Homo sapiens DNA (cytosine-5)-methyltransferase 3A (DNMT3A) (entries 1 to 177 of 355)

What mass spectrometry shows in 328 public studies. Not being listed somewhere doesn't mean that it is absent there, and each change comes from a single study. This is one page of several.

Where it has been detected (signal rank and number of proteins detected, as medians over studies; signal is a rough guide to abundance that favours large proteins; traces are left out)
trophectoderm-like cells [rank 420 of 8600 (1 study)]
naive pluripotent stem cells [rank 460 of 4300 (1 study)]
D283 Med cells [rank 750 of 9600 (1 study)]
iPS cells [rank 500 of 3400 (5 studies, 380 to 2300)]
induced pluripotent stem cells [rank 750 of 7300 (18 studies, middle half 570 to 970)]
iPSC-derived neural cells [rank 800 of 8300 (1 study)]
embryonic stem cells [rank 740 of 7100 (6 studies, 220 to 1900)]
pluripotent stem cells [rank 710 of 5600 (1 study)]
hESC-derived organoids [rank 870 of 7200 (1 study)]
embryoid bodies [rank 900 of 7200 (1 study)]
medulloblastoma tumor [rank 1000 of 8300 (1 study)]
2102Ep cells [rank 680 of 3200 (1 study)]
iPSC-derived cardiac cells [rank 1100 of 6800 (1 study)]
VL-17A cells [rank 1100 of 6100 (1 study)]
iPSC-derived neuronal cells [rank 1200 of 7600 (1 study)]
K029A cells [rank 1200 of 6600 (1 study)]
1411H cells [rank 690 of 2100 (1 study)]
T-ALL cells [rank 1300 of 7500 (1 study)]
stem cell-derived cerebral organoids [rank 1200 of 5600 (1 study)]
SK-N-BE(2) cells [rank 1200 of 5600 (1 study)]
medulloblastoma [rank 1400 of 7700 (2 studies, 970 to 1800)]
ChiPS4 cells [rank 1100 of 3900 (1 study)]
iPSC-derived cardiomyocyte differentiation culture [rank 1200 of 4400 (1 study)]
iPSC-derived cardioids [rank 1300 of 4600 (1 study)]
SH-SY5Y cells [rank 1700 of 7500 (12 studies, middle half 990 to 2600)]
H9 embryonic stem cells [rank 1300 of 4600 (1 study)]
lentoid bodies [rank 1800 of 8700 (1 study)]
BE(2)-C cells [rank 1700 of 7400 (1 study)]
SK-N-BE(2) cells (Homo sapiens with Human alphaherpesvirus 3) [rank 1500 of 5600 (1 study)]
Merkel cell carcinoma xenograft tumor (Homo sapiens with Mus musculus) [rank 2200 of 11000 (1 study)]
iPSC-derived podocytes [rank 1200 of 3400 (1 study)]
LOUCY cells [rank 1300 of 3600 (1 study)]
kidney organoids [rank 1300 of 3800 (2 studies, 770 to 1900)]
neuroblastoma cells [rank 1400 of 3800 (1 study)]
NT2 cells [rank 1800 of 6100 (2 studies, 1100 to 2500)]
HPB-ALL cells [rank 1300 of 3200 (1 study)]
induced neurons [rank 1900 of 6700 (4 studies, 1600 to 2100)]
iPSC-derived cardiomyocytes [rank 1800 of 6100 (6 studies, 680 to 3800)]
pluripotent stem cell-derived neurons [rank 1500 of 4100 (1 study)]
cerebral organoids [rank 1900 of 6500 (6 studies, 440 to 4000)]
diffuse intrinsic pontine glioma cells [rank 1300 of 2600 (1 study)]
KBM-7 cells [rank 2200 of 7500 (1 study)]
foreskin fibroblasts [rank 2500 of 9000 (1 study)]
mammary xenograft tumor (Homo sapiens with Mus musculus) [rank 2400 of 8100 (1 study)]
neural progenitor cells [rank 2300 of 7300 (3 studies, 2100 to 2500)]
thymus [rank 1500 of 3100 (1 study)]
1321N1 cells [rank 2800 of 11000 (1 study)]
ventricular zone [rank 1400 of 2600 (1 study)]
MEL202 R625G-DEG cells [rank 2400 of 7900 (1 study)]
iPSC-derived midbrain progenitor cells [rank 2300 of 6700 (1 study)]
MOLT-16 cells [rank 1600 of 3400 (1 study)]
Ewing sarcoma xenograft tumors (Homo sapiens with Mus musculus) [rank 2100 of 5600 (1 study)]
MAST109 cells [rank 2700 of 8700 (1 study)]
CD4+ T cells [rank 2500 of 7700 (2 studies, 1000 to 4000)]
OMM2.3 cells [rank 1600 of 3300 (1 study)]
iPSC-derived cortical neurons [rank 2100 of 5500 (2 studies, 1400 to 2900)]
MO3.13 cells [rank 1600 of 3200 (1 study)]
Kasumi-1 cells [rank 2300 of 5900 (1 study)]
NT2-D1 cells [rank 2100 of 4800 (1 study)]
NCI-H660 cells [rank 2900 of 9500 (1 study)]
THP-1 macrophages [rank 2400 of 6000 (2 studies, 1800 to 2900)]
WaGa cells (Homo sapiens with Merkel cell polyomavirus) [rank 2000 of 4200 (1 study)]
Hep3B2.1-7 cells [rank 2500 of 6600 (1 study)]
pancreatic duct-like organoids [rank 2200 of 5200 (2 studies, 2100 to 2300)]
LUHMES cells [rank 2100 of 4700 (2 studies, 1900 to 2400)]
SUP-T1 cells [rank 1700 of 3100 (1 study)]
iPSC-derived neurons [rank 2600 of 6800 (6 studies, 1200 to 3900)]
Huh7 cells (Homo sapiens with SARS coronavirus) [rank 2600 of 6500 (1 study)]
CCRF-CEM cells [rank 2000 of 3600 (1 study)]
iPSC-derived myoblasts [rank 2500 of 5700 (1 study)]
neurons [rank 2500 of 5800 (1 study)]
double-positive cells [rank 2500 of 5800 (1 study)]
HepG2 cells [rank 2900 of 7400 (14 studies, middle half 2800 to 3500)]
telencephalic organoids [rank 2600 of 5900 (1 study)]
RH36 cells [rank 2200 of 4300 (1 study)]
P12-ICHIKAWA cells [rank 2000 of 3300 (1 study)]
PeTa cells [rank 2100 of 3700 (1 study)]
THP-1 macrophages (Homo sapiens with Vaccinia virus) [rank 2900 of 7200 (1 study)]
Mast97 cells [rank 3200 of 8700 (1 study)]
A673 cells [rank 2700 of 5900 (2 studies, 1900 to 3500)]
PEER cells [rank 2000 of 3400 (1 study)]
SK-N-BE(2)-C cells [rank 2400 of 4700 (1 study)]
brainstem organoids [rank 1900 of 3000 (1 study)]
Huh7 cells (Homo sapiens with Severe acute respiratory syndrome coronavirus 2) [rank 2700 of 5900 (2 studies, 1800 to 3700)]
cortical plate [rank 1800 of 2600 (1 study)]
proximal tubular epithelial cells [rank 2800 of 6400 (1 study)]
stem cell-derived islets [rank 2400 of 4700 (1 study)]
cardiac microtissue [rank 2000 of 3300 (1 study)]
Caco-2 cells (Homo sapiens with Severe acute respiratory syndrome coronavirus 2) [rank 2800 of 6100 (2 studies, 2400 to 3200)]
cortical organoids [rank 2300 of 4100 (2 studies, 2200 to 2400)]
mobilized peripheral blood CD34+ cells [rank 3300 of 8300 (1 study)]
acute myeloid leukemia cells [rank 2400 of 4300 (1 study)]
RD cells [rank 3200 of 7700 (2 studies, 2700 to 3700)]
iPSC-derived retinal pigment epithelium [rank 3200 of 7600 (1 study)]
Huh7 cells (Homo sapiens with MERS coronavirus) [rank 3000 of 6900 (1 study)]
teratoma [rank 2100 of 3400 (1 study)]
NB1 cells [rank 3400 of 8300 (2 studies, 3300 to 3400)]
MOLT-4 cells [rank 2800 of 5600 (2 studies, 2200 to 3300)]
brain organoids (Homo sapiens with Oropouche virus) [rank 2700 of 5200 (1 study)]
Caco-2 cells [rank 3200 of 7400 (1 study)]
NCI-H1568 cells [rank 3100 of 7200 (1 study)]
DAOY cells [rank 3100 of 7000 (1 study)]
neural stem cells [rank 3500 of 8400 (2 studies, 2300 to 4700)]
KCNR cells [rank 3600 of 8700 (1 study)]
JJN-3 cells [rank 3600 of 8400 (1 study)]
MCF7 cells [rank 3400 of 7500 (10 studies, middle half 3100 to 4200)]
U-937 cells [rank 3200 of 6400 (3 studies, 1900 to 3700)]
HSB-2 cells [rank 2300 of 3300 (1 study)]
cervical squamous cell carcinoma cells [rank 3200 of 6300 (1 study)]
Huh7 cells [rank 3600 of 7900 (6 studies, 2700 to 5200)]
Flp-In T-REx 293 cells [rank 3700 of 8300 (1 study)]
OVCAR-3 cells [rank 3700 of 8700 (2 studies, 3100 to 4400)]
HLE-B3 cells [rank 2700 of 4600 (1 study)]
ovarian tumor [rank 3400 of 6800 (2 studies, 2500 to 4200)]
U1 cells (Homo sapiens with Human immunodeficiency virus 1) [rank 3300 of 6400 (1 study)]
peripheral blood AML blasts [rank 3000 of 5500 (1 study)]
LGG275 astrocytoma cells [rank 3000 of 5300 (1 study)]
Ewing sarcoma cells [rank 3500 of 7300 (1 study)]
germinal vesicle oocytes [rank 3200 of 6000 (1 study)]
cancer cell lines [rank 3600 of 7300 (1 study)]
fibroblasts [rank 3000 of 5000 (2 studies, 1200 to 4800)]
A2780 cells [rank 3700 of 7600 (2 studies, 3600 to 3800)]
MDA-MB-468 cells [rank 4000 of 8800 (2 studies, 3400 to 4500)]
SEM cells [rank 3800 of 8100 (1 study)]
BT-20 cells [rank 3900 of 8100 (1 study)]
MKL-1 cells (Homo sapiens with Merkel cell polyomavirus) [rank 2700 of 3900 (1 study)]
Calu-3 cells [rank 3700 of 7400 (1 study)]
EBC-1 cells [rank 3600 of 7100 (1 study)]
HEK293T cells [rank 3600 of 6800 (16 studies, middle half 3000 to 3900)]
iPSC-derived dopaminergic neurons [rank 4100 of 8800 (1 study)]
NB4 cells [rank 3100 of 4900 (2 studies, 2200 to 3900)]
CD34+ hematopoietic stem/progenitor cells [rank 3700 of 7000 (1 study)]
cardiac organoids [rank 3100 of 5000 (2 studies, 1800 to 4400)]
MM.1S cells [rank 4000 of 8300 (1 study)]
TT cells [rank 4000 of 8100 (1 study)]
HEK293 cells [rank 3900 of 7500 (13 studies, middle half 3200 to 4200)]
ERα-CALUX cells [rank 3100 of 4700 (1 study)]
tumor [rank 3600 of 6200 (1 study)]
heart left ventricle [rank 3400 of 5500 (1 study)]
RKO cells [rank 3800 of 7000 (1 study)]
KYSE-270 cells [rank 4200 of 8300 (1 study)]
AML cells [rank 3500 of 5700 (3 studies, 2500 to 3900)]
leukemic stem/progenitor cells [rank 4100 of 7800 (1 study)]
VCaP cells [rank 3900 of 7100 (1 study)]
prostate cancer cells [rank 4600 of 9600 (1 study)]
iPSC-derived astrocytes (Homo sapiens with JC polyomavirus) [rank 4100 of 7600 (1 study)]
HEK293 Flp-In cells [rank 4300 of 8400 (1 study)]
pancreatic cancer cells [rank 3600 of 5900 (2 studies, 2200 to 5100)]
TEX cells [rank 3900 of 6800 (1 study)]
Calu-3 cells (Homo sapiens with Severe acute respiratory syndrome coronavirus 2) [rank 4100 of 7400 (1 study)]
AML blasts [rank 3400 of 5000 (1 study)]
JeKo-1 cells [rank 3600 of 5500 (1 study)]
LNCaP cells [rank 4200 of 7600 (2 studies, 3500 to 4900)]
SET-2 cells [rank 3700 of 5900 (1 study)]
glioma stem cells [rank 4400 of 8500 (2 studies, 4100 to 4800)]
A549 cells (Homo sapiens with Influenza A virus) [rank 4500 of 8600 (1 study)]
T-REx-293 cells [rank 4100 of 7100 (2 studies, 3200 to 4900)]
K562 cells [rank 4400 of 7700 (5 studies, 3400 to 5000)]
HEL92.1.7 cells [rank 3800 of 5800 (1 study)]
HAP1 cells [rank 4400 of 7800 (2 studies, 4200 to 4600)]
THP-1 cells [rank 3900 of 6000 (4 studies, 2300 to 4400)]
MD55A3 cells [rank 4400 of 7700 (1 study)]
OV231 cells [rank 4300 of 7200 (1 study)]
COR-L24 cells [rank 4700 of 8500 (1 study)]
Jurkat cells [rank 4300 of 7000 (8 studies, middle half 2800 to 4500)]
peripheral blood leukemia cells [rank 3900 of 5600 (3 studies, 3100 to 3900)]
MM6 cells [rank 4000 of 5900 (1 study)]
SNU-423 cells [rank 4200 of 6600 (1 study)]
A549 cells [rank 4900 of 8700 (2 studies, 4400 to 5300)]
HT-1080 cells [rank 4800 of 8500 (2 studies, 4600 to 5000)]
SK-MEL-28 cells [rank 5500 of 11000 (1 study)]
HMC3 cells [rank 4700 of 8100 (2 studies, 4700 to 4800)]
SKM-1 cells [rank 4100 of 6000 (1 study)]
BT-549 cells [rank 4600 of 7500 (1 study)]
NCI-H929 cells [rank 4900 of 8500 (1 study)]
Ishikawa cells [rank 4400 of 6800 (1 study)]
HL-60 cells [rank 4100 of 5900 (1 study)]